== Mus musculus Map1lc3b – Microtubule-associated protein 1 light chain 3 beta [Q9CQV6] ==

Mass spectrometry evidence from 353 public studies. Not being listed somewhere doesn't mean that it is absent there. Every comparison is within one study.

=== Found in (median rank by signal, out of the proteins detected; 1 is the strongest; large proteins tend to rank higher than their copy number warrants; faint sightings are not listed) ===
  embryonic cerebral cortex; no. 260 of 6200 (2 studies, 91 to 440)
  blood myeloid cells; no. 280 of 6000 (1 study)
  cultured hippocampal neurons; no. 260 of 4400 (1 study)
  brainstem; no. 330 of 5000 (2 studies, 200 to 450)
  mast cells; no. 480 of 6600 (1 study)
  Neuro-2a cells; no. 480 of 5200 (4 studies, 210 to 800)
  hippocampal neurons; no. 580 of 7300 (2 studies, 560 to 610)
  primary neurons; no. 790 of 9200 (1 study)
  pluripotent stem cells; no. 740 of 7000 (1 study)
  tenocytes; no. 730 of 6200 (1 study)
  spinal cord; no. 530 of 3300 (3 studies, 220 to 1500)
  olfactory bulb; no. 570 of 3600 (1 study)
  mixed forebrain culture; no. 590 of 3300 (1 study)
  cone photoreceptors; no. 350 of 1100 (1 study)
  pancreatic epithelial cells; no. 770 of 5400 (1 study)
  brain; no. 800 of 5600 (25 studies, middle half 400 to 1400)
  striatum; no. 750 of 4700 (7 studies, 270 to 6100)
  hippocampus; no. 700 of 4000 (34 studies, middle half 350 to 1300)
  hypothalamus; no. 910 of 6300 (6 studies, 350 to 1100)
  cortical neurons; no. 910 of 5400 (7 studies, 260 to 4300)
  aorta; no. 840 of 4400 (3 studies, 730 to 1100)
  Hepa 1-6 cells; no. 1000 of 6100 (2 studies, 870 to 1200)
  pulmonary artery smooth muscle cells; no. 640 of 2200 (1 study)
  cortico-hippocampal neurons; no. 850 of 3800 (1 study)
  blastocyst; no. 950 of 4300 (4 studies, 690 to 2900)
  morula; no. 880 of 3500 (2 studies, 780 to 970)
  corpus callosum; no. 1100 of 5100 (2 studies, 510 to 1700)
  cerebral cortex; no. 1000 of 4600 (8 studies, middle half 470 to 1900)
  thoracic aorta; no. 1400 of 7900 (1 study)
  skeletal muscle; no. 1100 of 4900 (4 studies, 1000 to 2000)
  8-cell embryo; no. 960 of 3900 (2 studies, 910 to 1000)
  cortical cultures (Mus musculus with Human alphaherpesvirus 1); no. 990 of 4100 (1 study)
  MIN6 cells; no. 1200 of 5600 (2 studies, 710 to 1600)
  superior mesenteric artery; no. 780 of 2400 (1 study)
  cortical cultures; no. 820 of 2700 (2 studies, 490 to 1100)
  C2C12 cells; no. 1200 of 6100 (2 studies, 710 to 1800)
  prefrontal cortex; no. 1300 of 6200 (3 studies, 700 to 3500)
  late 2-cell embryo; no. 1200 of 5200 (2 studies, 1100 to 1200)
  dentate gyrus granule cell layer; no. 980 of 3700 (1 study)
  gonadal white adipocytes; no. 1400 of 7600 (1 study)
  cerebellum; no. 1200 of 5500 (7 studies, 240 to 2900)
  neural stem cells; no. 1400 of 6000 (2 studies, 1400 to 1500)
  GT1-7 cells; no. 1100 of 3700 (1 study)
  4-cell embryo; no. 1100 of 3600 (2 studies, 860 to 1300)
  hippocampal slice culture; no. 770 of 1700 (1 study)
  cortex; no. 960 of 2500 (3 studies, 230 to 1500)
  spinal cord stem cell cultures; no. 1800 of 7700 (1 study)
  retina; no. 1400 of 4600 (8 studies, middle half 810 to 2100)
  motor cortex; no. 930 of 2100 (1 study)
  hippocampal CA pyramidal cell layer; no. 1300 of 3800 (1 study)
  BV-2 cells; no. 1600 of 6100 (2 studies, 640 to 2600)
  forebrain; no. 890 of 1800 (1 study)
  CD8+ T cells; no. 1800 of 7100 (5 studies, 1700 to 2900)
  neuroblastoma tumor; no. 2000 of 8200 (2 studies, 1600 to 2300)
  testis; no. 1900 of 7200 (3 studies, 1200 to 1900)
  tibialis anterior muscle; no. 1100 of 2400 (2 studies, 1100 to 1200)
  cerebrospinal fluid; no. 1000 of 1900 (1 study)
  neural retina; no. 1800 of 6200 (2 studies, 1400 to 2400)
  small cell lung cancer cells; no. 1800 of 5700 (1 study)
  gastrocnemius muscle; no. 1400 of 3800 (4 studies, 1200 to 1800)
  left ventricle; no. 1600 of 4700 (2 studies, 1200 to 2000)
  pancreas; no. 2100 of 7400 (2 studies, 1900 to 2200)
  astrocytes; no. 2000 of 6800 (2 studies, 1500 to 2500)
  round spermatids; no. 2000 of 7000 (1 study)
  colon; no. 2400 of 8800 (3 studies, 1200 to 2500)
  bone marrow-derived macrophages; no. 2000 of 6300 (4 studies, 1500 to 2300)
  Hoxb8 progenitor cells; no. 1800 of 4800 (1 study)
  dorsal root ganglion; no. 2300 of 7900 (3 studies, 1700 to 2800)
  sciatic nerve; no. 2100 of 6700 (4 studies, 370 to 2900)
  bEnd.3 cells; no. 1900 of 5300 (2 studies, 1200 to 2500)
  frontal cortex; no. 1400 of 2800 (2 studies, 530 to 2200)
  lens fiber cells; no. 1300 of 2300 (1 study)
  natural killer cells; no. 1800 of 4600 (2 studies, 800 to 2800)
  BMA3.1A7 cells; no. 2000 of 5500 (1 study)
  tail tendon; no. 1300 of 2300 (1 study)
  2-cell embryo; no. 1300 of 2200 (1 study)
  neocortex; no. 2000 of 5100 (1 study)
  immortalized bone marrow-derived macrophages; no. 2000 of 5400 (2 studies, 1600 to 2500)
  NIH-3T3 cells; no. 2000 of 4900 (7 studies, 460 to 3300)
  small intestine; no. 2400 of 6900 (1 study)
  pericytes; no. 2000 of 5000 (1 study)
  ovary; no. 2200 of 5900 (1 study)
  embryonic fibroblasts; no. 2500 of 6500 (13 studies, middle half 1800 to 3200)
  retinal progenitor cells; no. 2100 of 4700 (1 study)
  embryonic stem cells; no. 2200 of 5000 (19 studies, middle half 1500 to 2700)
  Y1 cells; no. 1800 of 3400 (1 study)
  immortalized macrophages; no. 2200 of 4900 (1 study)
  NSC-34 cells; no. 2500 of 6300 (1 study)
  calvarial osteoblasts; no. 2200 of 4800 (1 study)
  kidney tubules; no. 2500 of 6100 (2 studies, 2000 to 2900)
  lung; no. 2600 of 6400 (8 studies, middle half 2000 to 2900)
  spleen; no. 3000 of 8200 (6 studies, 760 to 4000)
  right ventricle; no. 2300 of 4900 (3 studies, 1300 to 3400)
  primary hepatocytes; no. 2300 of 4900 (2 studies, 1600 to 3100)
  cancer-associated fibroblasts; no. 2500 of 5500 (1 study)
  Pfa1 cells; no. 2200 of 4100 (1 study)
  kidney; no. 2900 of 7100 (6 studies, 1400 to 3600)
  reticulocytes; no. 1700 of 2500 (1 study)
  rectus femoris muscle; no. 1800 of 2700 (1 study)
  heart infarct border zone; no. 1900 of 2900 (1 study)
  epididymal white adipose tissue; no. 2800 of 6200 (3 studies, 2800 to 4200)
  spermatogonia; no. 3100 of 7300 (1 study)
  liver; no. 2800 of 6000 (25 studies, middle half 2500 to 3900)
  Hoxb8-derived neutrophils; no. 2300 of 3900 (1 study)
  pancreatic islets; no. 3400 of 8400 (3 studies, 2700 to 4000)
  skin fibroblasts; no. 2700 of 5400 (1 study)
  subcutaneous white adipose tissue; no. 3100 of 6900 (2 studies, 1500 to 4700)
  muscle; no. 2200 of 3500 (1 study)
  cortical GFP-negative cells; no. 2500 of 4700 (1 study)
  heart; no. 2600 of 4900 (7 studies, 1400 to 3700)
  IMG microglial cells; no. 3300 of 7700 (2 studies, 3000 to 3600)
  spinal cord macrophages; no. 3500 of 8400 (1 study)
  fibroblasts; no. 3400 of 7900 (1 study)
  somites; no. 3300 of 7500 (1 study)
  brown adipose tissue; no. 2900 of 5300 (4 studies, 2000 to 3300)
  right atrium; no. 2900 of 5500 (2 studies, 2200 to 3700)
  MH22a cells; no. 3200 of 6300 (1 study)
  stomach; no. 3600 of 8000 (2 studies, 2100 to 5000)
  full-grown oocytes; no. 2300 of 3400 (1 study)
  ML-1 cells; no. 3500 of 7100 (1 study)
  T cells; no. 3600 of 7400 (1 study)
  primary myoblasts; no. 3200 of 6000 (1 study)
  microglia; no. 3300 of 6100 (6 studies, 1000 to 5900)
  left atrium; no. 3100 of 5300 (2 studies, 2400 to 3800)
  preosteoclasts; no. 3200 of 5600 (1 study)
  AML12 cells; no. 3300 of 5800 (2 studies, 2600 to 4000)
  posterior presomitic mesoderm; no. 3700 of 7400 (1 study)
  anterior presomitic mesoderm; no. 3800 of 7500 (1 study)
  lung tumor; no. 2900 of 4400 (1 study)
  Th17 cells; no. 3400 of 6000 (1 study)
  heart left ventricle; no. 2900 of 4200 (1 study)
  late 1-cell embryo; no. 3200 of 5200 (2 studies, 3100 to 3400)
  MII oocytes; no. 3200 of 5200 (2 studies, 2900 to 3600)
  cortical neurons (Mus musculus with West Nile virus); no. 3100 of 4800 (1 study)
  J774A.1 cells; no. 3500 of 5900 (1 study)
  γδT17 cells; no. 3600 of 6100 (1 study)
  CGR8 cells; no. 3600 of 6000 (1 study)
  CD4+ T cells; no. 4100 of 7500 (2 studies, 3200 to 5000)
  MutuDC cells; no. 3800 of 6400 (1 study)
  cytotoxic T cells; no. 4000 of 6800 (2 studies, 3900 to 4100)
  activated B cells; no. 4300 of 7800 (2 studies, 3700 to 5000)
  glomerulus; no. 4000 of 6300 (1 study)
  brain endothelial cells; no. 3700 of 5500 (1 study)
  thalamus; no. 4800 of 8800 (1 study)
  cortical astrocytes; no. 4400 of 6500 (1 study)
  embryo head; no. 4700 of 7400 (1 study)
  B cells; no. 4800 of 7500 (1 study)
  blood progenitor cells; no. 5700 of 8300 (1 study)

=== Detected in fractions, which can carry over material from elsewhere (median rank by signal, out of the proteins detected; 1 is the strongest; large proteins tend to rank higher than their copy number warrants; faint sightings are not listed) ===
  cortical neuron neurites, neurites; no. 160 of 4500 (1 study)
  cerebral cortex, cytosol; no. 430 of 8200 (1 study)
  primary neurons, culture medium; no. 110 of 470 (1 study)
  cortical neuron soma, soma; no. 400 of 5800 (1 study)
  hippocampus, cytosol; no. 490 of 7800 (1 study)
  cortical neurons, axons; no. 200 of 1100 (1 study)
  MIN6 cells, culture medium; no. 210 of 1100 (1 study)
  B16-F10 cells, extracellular vesicles; no. 240 of 1300 (1 study)
  GT1-7 cells, light organelle pellet; no. 390 of 3500 (1 study)
  C2C12 cells, cytoplasm; no. 560 of 6900 (1 study)
  striatum, synaptosomes; no. 670 of 7800 (1 study)
  hippocampus, synaptosomes; no. 700 of 8100 (1 study)
  cerebral cortex, synaptosomes; no. 740 of 8100 (1 study)
  cortical cultures, culture medium (Mus musculus with Human alphaherpesvirus 1); no. 440 of 2600 (1 study)
  GT1-7 cells, mitochondria; no. 550 of 3400 (1 study)
  cortical cultures, culture medium; no. 470 of 2500 (1 study)
  hippocampus, soluble fraction; no. 400 of 1500 (1 study)
  inferior colliculus, synaptosome-enriched P2 fraction; no. 750 of 4700 (1 study)
  cerebral cortex, synaptoneurosomes; no. 560 of 2300 (1 study)
  frontal cortex, synaptosomes; no. 750 of 3000 (1 study)
  bone marrow, cytoplasm; no. 1200 of 7300 (1 study)
  C2C12 cells, nucleus; no. 1100 of 5800 (1 study)
  brain and spinal cord, myelin; no. 940 of 4400 (1 study)
  gonadal white adipocytes, culture medium; no. 1200 of 6900 (1 study)
  retina, membranes; no. 1100 of 4200 (1 study)
  bone marrow, membranes; no. 1800 of 8500 (1 study)
  brain microvessels, microvascular fragments; no. 2000 of 9100 (1 study)
  embryonic stem cells, nucleus; no. 1800 of 6700 (1 study)

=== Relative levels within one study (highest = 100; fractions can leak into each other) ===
  late 2-cell embryo 100, MII oocytes 27, late 1-cell embryo 25
  blastocyst 100, morula 88, 4-cell embryo 82, 8-cell embryo 74, down to late 1-cell embryo 9
  brain 100, liver 10, kidney 9
  dorsal spinal cord 100, dorsal root ganglion 46, sciatic nerve 44
  fractions of neural stem cells: cytosol 100, whole 52, nucleus 32
  fractions of 4T1 cells: blebbisomes 100, small extracellular vesicles 89, motile vesicles 88, 2800 g pellet 32, down to large extracellular vesicles 25

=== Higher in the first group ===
  50 uM H2O2 for 6 h vs untreated, in mouse 661W photoreceptor-derived cells: 1.4× (n=3)
  activated vs naive, in primary B cells from mouse lymph nodes: 7.8× (n=3)
  LPS and IL-4 (24 h) vs naive, in CD19+ B cells sorted from lymph nodes of adult C57BL/6 mice: 3.2× (n=3)
  anti-CD40 (40 h) vs naive, in B cells purified from lymph nodes of adult C57BL/6 mice: 1.7× (n=3)
  anti-IgM (40 h) vs naive, in B cells purified from lymph nodes of adult C57BL/6 mice: 2.9× (n=3)
  anti-IgM + anti-CD40 (40 h) vs naive, in B cells purified from lymph nodes of adult C57BL/6 mice: 2.6× (n=3)
  anti-IgM + anti-CD40 + IL-4 (40 h) vs naive, in B cells purified from lymph nodes of adult C57BL/6 mice: 2.2× (n=3)
  blastocyst vs full-grown oocyte, in blastocysts from C57BL/6J female x PWK/PhJ male mice, cultured in vitro from 8-cell embryos vs full-grown oocytes of C57BL/6J female mice: 8.9× (n=2)
  Compound 27 Elovl1 inhibitor (7 days) vs vehicle, in membrane fraction of bone marrow cells from INR leukemic mice co-cultured with bone marrow endothelial cells: 2.1× (n=3)
  CD3/CD28 activation for 24 h vs non-stimulated, empty vector, in primary CD4+ T cells from mice transduced with an empty vector: 1.9× (n=4)
  CD3/CD28 activation for 48 h vs non-stimulated, empty vector, in primary CD4+ T cells from mice transduced with an empty vector: 1.8× (n=4)
  CD3/CD28 stimulation for 48 h vs not stimulated, Foxk1 knockout, in CD8+ T cells from wild-type mice: 2.5× (n=4)
  wild-type C. rodentium-attached cells (6 dpi) vs uninfected, in EpCAM+ colonic epithelial cells sorted from distal colon of C57BL/6 mice: 2.5× (n=3)
  CRM12 C. rodentium-attached cells (6 dpi) vs uninfected, in EpCAM+ colonic epithelial cells sorted from distal colon of C57BL/6 mice: 2.1× (n=3)
  Klhl13 and Dusp9 heterozygous deletion vs XX wild type, in female 1.8 XX mouse embryonic stem cells: 1.7× (n=6)
  epiblast-like cells (48 h differentiation) vs naive embryonic stem cells, both wild type, in epiblast-like cells differentiated for 48 h from mouse J1 embryonic stem cells vs naive mouse J1 embryonic stem cells cultured in 2i/LIF: 2.1× (n=3)
  50 nM rapamycin (40 h) vs DMSO in Elp3 knockout cells, in mouse EPP2 pancreatic cancer cells with doxycycline-induced Cas9: 1.5× (n=5)
  Rbm20 knockout vs wild type, in NP-40 soluble fraction of left ventricles of 14-17 week old mice: 1.4× (n=4)
  6-AN/Cys@ZIF-8 (24 h) vs untreated, in mouse Hepa1-6 hepatoma cells: 3.7× (n=4)
  Foxn1 overexpression vs GFP control, both in normoxia, in cultured mouse keratinocytes co-cultured with dermal fibroblasts: 3×
  Foxn1 overexpression vs GFP control, both in hypoxia, in cultured mouse keratinocytes co-cultured with dermal fibroblasts: 2.8×
  late 2-cell embryos vs late 1-cell embryos, in late 2-cell embryos of B6D2F1 mice vs late 1-cell embryos of B6D2F1 mice: 3.9× (n=2)
  late 2-cell embryo vs late 1-cell embryo, in mouse oocytes and preimplantation embryos: 4.9× (n=3)
  hepatocyte-specific Atg7 knockout vs control, in cytoplasmic fraction of livers from 3-month-old C57BL/6 mice: 7.4×
  hepatocyte Atg7 knockout with p62 S351A vs control, in cytoplasmic fraction of livers from 3-month-old C57BL/6 mice: 5.7×
  hepatocyte Atg7 knockout with p62 T352A vs control, in cytoplasmic fraction of livers from 3-month-old C57BL/6 mice: 2.5×
  IL-4 vs untreated, in cultured primary mouse mast cells: 1.5× (n=4)
  IgE and IL-4 vs untreated, in cultured primary mouse mast cells: 1.7× (n=4)
  IL-4 and IL-33 vs untreated, in cultured primary mouse mast cells: 1.9× (n=4)
  IgE, IL-4 and IL-33 vs untreated, in cultured primary mouse mast cells: 1.9× (n=4)
  day 21 vs day 7 of osteogenic differentiation, in matrix vesicles isolated from extracellular matrix of MC3T3-E1 mouse osteoblast cultures: 2.4× (n=3)
  osmotic stress (sucrose 450 mosm/L, 24 h) vs control medium, both Bpgm knockdown, in mouse embryonic fibroblast (MEF) cells: 5× (n=5)
  Mettl9 knockout vs wild type, in neural stem cells differentiated in culture from mouse E14 embryonic stem cells: 1.8× (n=3)
  24 h 2D culture of primary hepatocytes vs whole liver, in primary hepatocytes isolated from liver of adult male C57BL/6NTac mice and 2D-cultured vs liver of adult male C57BL/6NTac mice: quantified only in Cultured 24 h (n=8)
  IFN-γ and LPS (24 h) vs untreated, in mouse RAW264.7 macrophage cell line: 2.1× (n=3, technical repeats)
  14-week-old vs 4-week-old females, in sciatic nerve of C57BL/6J mice: 1.9× (n=3)
  early pachytene vs zygotene spermatocytes, in sorted male germ cells from mouse testis: 3.8× (n=3)
  fluvastatin pre-treatment vs none, both LPS + IL-4 in cholesterol-free medium, in splenic B cells from adult C57BL/6J mice: 1.6× (n=4)
  IL-1β and IL-23 (psoriatic) vs IL-7 alone (homeostatic), in in vitro-expanded IL-17-producing γδ T cells from mouse lymph nodes: 1.8× (n=12)

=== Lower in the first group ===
  LPS plus dexamethasone vs LPS alone (24 h), in bone marrow-derived macrophages differentiated in vitro with M-CSF from C57BL/6J mice: 1.7× (n=4)
  4 weeks vs 1 week of age, in brain of C57BL/6J mice: 1.6× (n=9)
  Usp30 knockout vs wild type, IL-2 maintained, in in vitro activated cytotoxic T lymphocytes from mouse, maintained in IL-2: 1.6× (n=4)
  Usp30 knockout vs wild type, both restimulated with anti-CD3 for 4.5 h plus cycloheximide, in in vitro activated cytotoxic T lymphocytes from mouse, maintained in IL-2: 1.5× (n=4)
  cycloheximide vs none, during 4.5 h anti-CD3 restimulation, wild type, in in vitro activated cytotoxic T lymphocytes from mouse, maintained in IL-2: 1.8× (n=4)
  cycloheximide vs none, during 4.5 h anti-CD3 restimulation, Usp30 knockout, in in vitro activated cytotoxic T lymphocytes from mouse, maintained in IL-2: 2× (n=4)
  200 nM halofuginone (5 h) vs untreated, in eIF2α S/S cells, in mouse embryonic fibroblasts with wild-type eIF2α (S/S): 1.4× (n=2)
  epiblast-like stem cells (72 h) vs 2iL ground state, in mouse E14Tg2a embryonic stem cells: 2.2× (n=3)
  2iL to serum/LIF for 1 day vs 2iL, in mouse E14Tg2a embryonic stem cells: 1.9× (n=3)
  2iL to serum/LIF for 3 days vs 2iL, in mouse E14Tg2a embryonic stem cells: 3× (n=3)
  mTOR inhibitor (6 h) vs untreated, in mouse E14 embryonic stem cells: 2.6× (n=3)
  mTOR inhibitor (12 h) vs untreated, in mouse E14 embryonic stem cells: 2.3× (n=3)
  mTOR inhibitor (48 h) vs untreated, in mouse E14 embryonic stem cells: 2.1× (n=3)
  p62 T352A knock-in vs p62 wild type, both with hepatocyte Atg7 knockout, in cytoplasmic fraction of livers from 3-month-old C57BL/6 mice: 3×
  cycloheximide vs control, in mouse NIH/3T3 fibroblasts: 1.7× (n=4)
  8 weeks vs 4 weeks of age, in spleen of C57BL/6J mice: 1.9× (n=10)
  smooth muscle-specific LRP1 knockout vs wild type, in superior mesenteric artery of 14-week-old mice: 1.6× (n=4)
  hypoxia vs normoxia, wild type, in murine T cells: 1.9× (n=4)

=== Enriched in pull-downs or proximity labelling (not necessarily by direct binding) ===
  ATG7(1) pull-down vs empty vector pull-down, in anti-FLAG pull-downs from Atg7 knockout mouse embryonic fibroblasts: quantified only in ATG7(1) bait (n=3)
  LysoTag lysosome IP vs mock IP, wild-type VPS35, in anti-HA pull-downs from immortalized mouse embryonic fibroblasts: 12× (n=6)
  LysoTag lysosome IP vs mock IP, in anti-HA pull-downs from homozygous VPS35 D620N knock-in mouse embryonic fibroblasts: 8.1× (n=6)
  wild-type Cplx4 peptide pull-down vs SNARE-binding-deficient mutant Cplx4 peptide pull-down, in Cplx4 peptide affinity purifications from detergent extracts of adult mouse retina: 4.7× (n=6, technical repeats)

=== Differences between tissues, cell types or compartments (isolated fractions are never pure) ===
  MoVes vs large EVs, in extracellular vesicles from mouse 4T1 breast cancer cells: 2.5× higher (n=3)
  brain capillary fraction vs whole brain lysate, in Mus musculus: quantified only in whole brain (n=4)
  isolated brain endothelial cells vs full brain tissue, in Mus musculus: 12× lower (n=4)
  GFP-positive interneurons vs GFP-negative cells, both from sham mice, in Mus musculus: 3.2× higher (n=6)
  GFP-positive interneurons vs GFP-negative cells, both sham, in Mus musculus: 2.2× higher (n=6)
  dorsal spinal cord vs dorsal root ganglia, in Mus musculus: 2.2× higher (n=6)
  kidney vs brain, in Mus musculus: 11× lower (n=2)
  kidney vs liver, ZT4, in Mus musculus nuclear extract: 2.6× higher (n=3)
  kidney vs liver, ZT7, in Mus musculus nuclear extract: 2.5× higher (n=3)
  liver vs brain, in Mus musculus: 9.9× lower (n=2)
  lung vs liver, ZT7, in Mus musculus nuclear extract: 2.7× higher (n=3)
  nucleus vs whole cell input, in mouse neural stem cells: 1.6× lower (n=4)
  nucleus vs cytosol, in mouse neural stem cells: 2.7× lower (n=4)
  exosomes vs parental cell lysate, in Mus musculus T-cell blasts: 3.5× higher (n=3)